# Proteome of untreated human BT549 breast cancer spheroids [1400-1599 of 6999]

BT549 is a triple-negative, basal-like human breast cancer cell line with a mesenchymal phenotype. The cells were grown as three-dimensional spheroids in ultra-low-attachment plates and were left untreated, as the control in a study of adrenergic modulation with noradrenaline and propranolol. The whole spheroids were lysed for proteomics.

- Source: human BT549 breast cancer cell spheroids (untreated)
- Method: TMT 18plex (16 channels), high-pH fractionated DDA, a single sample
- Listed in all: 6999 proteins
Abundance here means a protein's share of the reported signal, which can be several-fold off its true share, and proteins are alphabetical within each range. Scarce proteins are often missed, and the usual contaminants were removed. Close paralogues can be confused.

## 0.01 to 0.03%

| Symbol | Protein |
| --- | --- |
| ABCC1 | Multidrug resistance-associated protein 1 |
| ACAT2 | Acetyl-CoA acetyltransferase, cytosolic |
| ACSL4 | Long-chain-fatty-acid--CoA ligase 4 |
| ACTL6A | Actin-like protein 6A |
| AIP | AH receptor-interacting protein |
| AKAP9 | A-kinase anchor protein 9 |
| ALDH2 | Aldehyde dehydrogenase, mitochondrial |
| ALDH6A1 | Methylmalonate-semialdehyde/malonate-semialdehyde dehydrogenase [acylating], mitochondrial |
| ALYREF | THO complex subunit 4 |
| ARFGEF1 | Brefeldin A-inhibited guanine nucleotide-exchange protein 1 |
| ARHGAP35 | Rho GTPase-activating protein 35 |
| ARID1A | AT-rich interactive domain-containing protein 1A |
| ARMT1 | Damage-control phosphatase ARMT1 |
| ASNS | Asparagine synthetase [glutamine-hydrolyzing] |
| ATM | Serine-protein kinase ATM |
| ATP1B1 | Sodium/potassium-transporting ATPase subunit beta-1 |
| BAG6 | Large proline-rich protein BAG6 |
| BLVRA | Biliverdin reductase A |
| BOP1 | Ribosome biogenesis protein BOP1 |
| CBFB | Core-binding factor subunit beta |
| CD9 | CD9 antigen |
| CDC42BPA | Serine/threonine-protein kinase MRCK alpha |
| CDC42BPB | Serine/threonine-protein kinase MRCK beta |
| CDC73 | Parafibromin |
| CDH11 | Cadherin-11 |
| CDK5RAP3 | CDK5 regulatory subunit-associated protein 3 |
| CENPF | Centromere protein F |
| CETN2 | Centrin-2 |
| CHD3 | Chromodomain-helicase-DNA-binding protein 3 |
| CHMP5 | Charged multivesicular body protein 5 |
| CISD2 | CDGSH iron-sulfur domain-containing protein 2 |
| CLASP1 | CLIP-associating protein 1 |
| CLIP1 | CAP-Gly domain-containing linker protein 1 |
| CLMP | CXADR-like membrane protein |
| CNPY3 | Protein canopy homolog 3 |
| COL6A1 | Collagen alpha-1(VI) chain |
| COPS4 | COP9 signalosome complex subunit 4 |
| COPS5 | COP9 signalosome complex subunit 5 |
| CPSF1 | Cleavage and polyadenylation specificity factor subunit 1 |
| CRIP2 | Cysteine-rich protein 2 |
| CRNKL1 | Crooked neck-like protein 1 |
| CRYZ | Quinone oxidoreductase |
| CSNK2A2 | Casein kinase II subunit alpha' |
| CTR9 | RNA polymerase-associated protein CTR9 homolog |
| CYB5R1 | NADH-cytochrome b5 reductase 1 |
| DDX18 | ATP-dependent RNA helicase DDX18 |
| DLAT | Dihydrolipoyllysine-residue acetyltransferase component of pyruvate dehydrogenase complex, mitochondrial |
| DNAJC11 | DnaJ homolog subfamily C member 11 |
| DPM1 | Dolichol-phosphate mannosyltransferase subunit 1 |
| DPP9 | Dipeptidyl peptidase 9 |
| DSG2 | Desmoglein-2 |
| EEF1E1 | Eukaryotic translation elongation factor 1 epsilon-1 |
| EGFR | Epidermal growth factor receptor |
| EHD4 | EH domain-containing protein 4 |
| EIF2B1 | Translation initiation factor eIF2B subunit alpha |
| ENSA | Alpha-endosulfine |
| EPHA2 | Ephrin type-A receptor 2 |
| ERC1 | ELKS/Rab6-interacting/CAST family member 1 |
| EXOC3 | Exocyst complex component 3 |
| FAM114A1 | Protein NOXP20 |
| FKBP2 | Peptidyl-prolyl cis-trans isomerase FKBP2 |
| FTO | Alpha-ketoglutarate-dependent dioxygenase FTO |
| FUNDC2 | FUN14 domain-containing protein 2 |
| GAPVD1 | GTPase-activating protein and VPS9 domain-containing protein 1 |
| GFPT1 | Glutamine--fructose-6-phosphate aminotransferase [isomerizing] 1 |
| GIGYF2 | GRB10-interacting GYF protein 2 |
| GMFB | Glia maturation factor beta |
| GNE | Bifunctional UDP-N-acetylglucosamine 2-epimerase/N-acetylmannosamine kinase |
| GOLGA2 | Golgin subfamily A member 2 |
| GRSF1 | G-rich sequence factor 1 |
| GSK3A | Glycogen synthase kinase-3 alpha |
| H6PD | GDH/6PGL endoplasmic bifunctional protein |
| HAT1 | Histone acetyltransferase type B catalytic subunit |
| HDAC2 | Histone deacetylase 2 |
| HELZ2 | 3'-5' exoribonuclease HELZ2 |
| HIBADH | 3-hydroxyisobutyrate dehydrogenase, mitochondrial |
| HK2 | Hexokinase-2 |
| HMGN2 | Non-histone chromosomal protein HMG-17 |
| HNRNPA0 | Heterogeneous nuclear ribonucleoprotein A0 |
| HSD17B10 | 3-hydroxyacyl-CoA dehydrogenase type-2 |
| HTRA1 | Serine protease HTRA1 |
| IPO11 | Importin-11 |
| KIF2A | Kinesin-like protein KIF2A |
| KLC2 | Kinesin light chain 2 |
| KYNU | Kynureninase |
| LAMA5 | Laminin subunit alpha-5 |
| LASP1 | LIM and SH3 domain protein 1 |
| LIMA1 | LIM domain and actin-binding protein 1 |
| LRRC40 | Leucine-rich repeat-containing protein 40 |
| LRRC47 | Leucine-rich repeat-containing protein 47 |
| LSM6 | U6 snRNA-associated Sm-like protein LSm6 |
| LYN | Tyrosine-protein kinase Lyn |
| LZIC | Protein LZIC |
| MARCKSL1 | MARCKS-related protein |
| MAT2B | Methionine adenosyltransferase 2 subunit beta |
| METTL13 | eEF1A lysine and N-terminal methyltransferase |
| MICALL1 | MICAL-like protein 1 |
| MOB1B | MOB kinase activator 1B |
| MRPL39 | Large ribosomal subunit protein mL39 |
| MRPL9 | Large ribosomal subunit protein bL9m |
| MRPS31 | Small ribosomal subunit protein mS31 |
| MTPAP | Poly(A) RNA polymerase, mitochondrial |
| NAA10 | N-alpha-acetyltransferase 10 |
| NBN | Nibrin |
| NCAPG | Condensin complex subunit 3 |
| NDUFA4 | Cytochrome c oxidase subunit NDUFA4 |
| NDUFS3 | NADH dehydrogenase [ubiquinone] iron-sulfur protein 3, mitochondrial |
| NDUFS7 | NADH dehydrogenase [ubiquinone] iron-sulfur protein 7, mitochondrial |
| NEDD8 | Ubiquitin-like protein NEDD8 |
| NENF | Neudesin |
| NFKB2 | Nuclear factor NF-kappa-B p100 subunit |
| NOP2 | 28S rRNA (cytosine(4447)-C(5))-methyltransferase |
| NT5E | 5'-nucleotidase |
| NUCB2 | Nucleobindin-2 |
| NXF1 | Nuclear RNA export factor 1 |
| OSBPL1A | Oxysterol-binding protein-related protein 1 |
| OSGEP | tRNA N6-adenosine threonylcarbamoyltransferase |
| PABPN1 | Polyadenylate-binding protein 2 |
| PACSIN3 | Protein kinase C and casein kinase substrate in neurons protein 3 |
| PBDC1 | Protein PBDC1 |
| PCBP2 | Poly(rC)-binding protein 2 |
| PCYOX1 | Prenylcysteine oxidase 1 |
| PDCD4 | Programmed cell death protein 4 |
| PDCD5 | Programmed cell death protein 5 |
| PDLIM1 | PDZ and LIM domain protein 1 |
| PEA15 | Astrocytic phosphoprotein PEA-15 |
| PFDN2 | Prefoldin subunit 2 |
| PFKM | ATP-dependent 6-phosphofructokinase, muscle type |
| PGM2 | Phosphopentomutase |
| PHF6 | PHD finger protein 6 |
| PIGS | GPI-anchor transamidase component PIGS |
| PKN2 | Serine/threonine-protein kinase N2 |
| PLBD1 | Phospholipase B-like 1 |
| PLCB3 | 1-phosphatidylinositol 4,5-bisphosphate phosphodiesterase beta-3 |
| PLEKHD1 | Pleckstrin homology domain-containing family D member 1 |
| PPCS | Phosphopantothenate--cysteine ligase |
| PPM1G | Protein phosphatase 1G |
| PPP1R18 | Phostensin |
| PPP3CA | Protein phosphatase 3 catalytic subunit alpha |
| PRDX4 | Peroxiredoxin-4 |
| PRP4K | Serine/threonine-protein kinase PRP4 homolog |
| PSMA6 | Proteasome subunit alpha type-6 |
| PSMB6 | Proteasome subunit beta type-6 |
| PSMD10 | 26S proteasome non-ATPase regulatory subunit 10 |
| PSMD7 | 26S proteasome non-ATPase regulatory subunit 7 |
| PTP4A2 | Protein tyrosine phosphatase type IVA 2 |
| PTPN1 | Tyrosine-protein phosphatase non-receptor type 1 |
| PUM1 | Pumilio homolog 1 |
| PWP2 | Periodic tryptophan protein 2 homolog |
| RAB18 | Ras-related protein Rab-18 |
| RAB22A | Ras-related protein Rab-22A |
| RAC1 | Ras-related C3 botulinum toxin substrate 1 |
| RANBP3 | Ran-binding protein 3 |
| RBM22 | Pre-mRNA-splicing factor RBM22 |
| RBM8A | RNA-binding protein 8A |
| RCN3 | Reticulocalbin-3 |
| RFC5 | Replication factor C subunit 5 |
| RPL18 | Large ribosomal subunit protein eL18 |
| RPL27 | Large ribosomal subunit protein eL27 |
| RPL34 | Large ribosomal subunit protein eL34 |
| RPS17 | Small ribosomal subunit protein eS17 |
| RPS29 | Small ribosomal subunit protein uS14 |
| SDCBP | Syntenin-1 |
| SEC23A | Protein transport protein Sec23A |
| SFXN1 | Sideroflexin-1 |
| SLC12A4 | Solute carrier family 12 member 4 |
| SMS | Spermine synthase |
| SNX4 | Sorting nexin-4 |
| SPART | Spartin |
| SPRYD4 | SPRY domain-containing protein 4 |
| SRPK1 | SRSF protein kinase 1 |
| SRPRA | Signal recognition particle receptor subunit alpha |
| STK24 | Serine/threonine-protein kinase 24 |
| STRBP | Spermatid perinuclear RNA-binding protein |
| SUCLG1 | Succinate--CoA ligase [ADP/GDP-forming] subunit alpha, mitochondrial |
| TACC1 | Transforming acidic coiled-coil-containing protein 1 |
| TBC1D23 | TBC1 domain family member 23 |
| TEX10 | Testis-expressed protein 10 |
| THOC1 | THO complex subunit 1 |
| TLN2 | Talin-2 |
| TMEM179B | Transmembrane protein 179B |
| TOMM34 | Mitochondrial import receptor subunit TOM34 |
| TOR1A | Torsin-1A |
| TUBGCP2 | Gamma-tubulin complex component 2 |
| UBE2M | NEDD8-conjugating enzyme Ubc12 |
| UBE3C | Ubiquitin-protein ligase E3C |
| UBL4A | Ubiquitin-like protein 4A |
| UBLCP1 | Ubiquitin-like domain-containing CTD phosphatase 1 |
| UFC1 | Ubiquitin-fold modifier-conjugating enzyme 1 |
| UPF2 | Regulator of nonsense transcripts 2 |
| USP8 | Ubiquitin carboxyl-terminal hydrolase 8 |
| VAMP3 | Vesicle-associated membrane protein 3 |
| VAMP7 | Vesicle-associated membrane protein 7 |
| VPS13A | Intermembrane lipid transfer protein VPS13A |
| VPS45 | Vacuolar protein sorting-associated protein 45 |
| WDR3 | WD repeat-containing protein 3 |
| YWHAG | 14-3-3 protein gamma |
| YWHAQ | 14-3-3 protein theta |
| ZC3H14 | Zinc finger CCCH domain-containing protein 14 |
| ZC3H18 | Zinc finger CCCH domain-containing protein 18 |